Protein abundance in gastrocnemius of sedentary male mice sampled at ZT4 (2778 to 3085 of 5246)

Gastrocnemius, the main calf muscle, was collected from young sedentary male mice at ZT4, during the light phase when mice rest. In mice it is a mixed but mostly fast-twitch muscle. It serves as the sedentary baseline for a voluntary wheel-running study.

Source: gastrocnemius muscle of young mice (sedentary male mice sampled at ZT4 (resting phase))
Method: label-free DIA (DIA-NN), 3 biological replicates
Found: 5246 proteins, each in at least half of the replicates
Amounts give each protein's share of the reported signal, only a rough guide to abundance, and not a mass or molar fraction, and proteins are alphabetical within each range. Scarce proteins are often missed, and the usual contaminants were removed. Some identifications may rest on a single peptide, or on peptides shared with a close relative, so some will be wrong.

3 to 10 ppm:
3110040N11Rik
Aasdhppt
Abi3bp
Acin1
Acox3
Actr10
Add3
Adpgk
Afdn
Ak4
Akap12
Aktip
Alg2
Alyreffm1
Ankrd23
Ankrd28
Ano6
Aox1
Ap1g1
Ap1s2
Ap3d1
Ap3m1
Arhgap12
Arpc1b
Arrb1
Art1
Asb4
Atg5
Atl3
Atp6v1c1
Atp6v1f
Atp6v1g1
Atp6v1h
Atxn2
Atxn2l
Babam1
Babam2
Bccip
Borcs6
Btd
C1qtnf9
C8a
C9
Ca4
Calcoco1
Card19
Cbx1
Ccdc25
Ccdc88c
Ccdc93
Ccny
Cd200
Cdk5
Cdkn1b
Celf1
Chac2
Chmp1b2
Chmp2b
Clasp2
Clpx
Cnep1r1
Cnksr1
Cnn1
Cnpy3
Col5a3
Comtd1
Cope
Copz1
Coro7
Cox14
Cox15
Creg1
Crym
Csnk1e
Ctbs
Ctnna1
D3Ertd751e
Dab2
Dcaf11
Ddhd2
Deptor
Dhrs7
Dnaaf5
Dnajc8
Dohh
Dtd2
Dync1li2
Echdc2
Efl1
Egfr
Eif2b2
Emc8
Emc9
Epb41l3
Epdr1
Epn1
Eps15
Ewsr1
Exoc2
Ezr
Fam114a2
Fars2
Fbxo6
Fmo1
Ftl1
Gadd45gip1
Galm
Gba1
Get4
Gga1
Grb14
Gtpbp1
Hacd3
Haghl
Hgfac
Hmbs
Hmgn1
Hsd17b12
Igf2r
Igkv10-96
Il1rap
Impdh1
Inhca
Inpp1
Inpp5a
Irgm1
Itga1
Itga5
Itih5
Itm2b
Jup
Kcnma1
Kdelr3/Kdelr1/Kdelr2
Klhl22
Lclat1
Lgals3
Lipe
Lrrc30
Lsm6
Lsm7
Lsmem1
Luc7l2
Lyrm7
Macf1
Map1b
Map7d1
Mapkapk3
Mcat
Mcur1
Mia2
Micu1
Mink1
Mlf2
Mocs2
Mpv17
Mrpl1
Mrpl10
Mrpl14
Mrpl16
Mrpl23
Mrpl32
Mrpl50
Mrpl54
Mrpl55
Mrps16
Mrps28
Mrps6
Mrps9
Mtrex
Mup3
Myadm
Naa20
Naga
Nagk
Nanp
Nckap1
Ngly1
Nhlrc1
Nhlrc2
Nmral1
Nrdc
Nrip2
Nsun2
Nudcd3
Nudt7
Nudt8
Nup205
Osbpl11
Pakap
Paox
Parp4
Pars2
Pbdc1
Pcnp
Pdxk
Pecr
Pggt1b
Pgk2
Pgm2
Pigs
Plxdc2
Pnpo
Poglut1
Polr2c
Postn
Ppbp
Ppcs
Ppp1cc
Ppp2r5d
Ppp6r3
Prkcd
Prodh
Prss23
Psme3
Psph
Ptpn1
Pygb
Q61933 (Myosin heavy chain)
Qtrt1
Rab22a
Rangrf
Rars2
Rbm8a
Rbp4
Rcan1
Rcn3
Rdh12
Rhog
Rnf14
Rnf181
Rpa1
Rprd1b
Rptor
Rxrg
Scamp4
Scfd1
Sco1
Sec31a
Sec61a1
Septin11
Serac1
Serhl
Serpind1
Setd3
Sfn
Slc11a2
Slc25a22
Slc30a9
Slk
Smc3
Smdt1
Smpd2
Smpdl3a
Smyd5
Snapin
Snx27
Snx6
Sod3
Spart
Specc1l
Srsf10
Ssb
Stat1
Stat3
Steap3
Sult1a1
Sun1
Syap1
Tab1
Tax1bp1
Tbx15
Tfrc
Thy1
Timm29
Tmcc1
Tmem223
Tmem70
Tomm20
Tor1b
Tpbgl
Tpd52l1
Tprg1l
Tprkb
Trappc4
Trappc6b
Triobp
Trit1
Trnt1
Ttc19
U2af1
Uap1
Ube2d2
Ube3c
Ublcp1
Uqcc6
Vasp
Vps18
Vps37c
Vps4b
Wdr26
Wipi2
Xpo7
Yif1b
Yrdc
Ythdc2
Zer1
Znf207
Zyx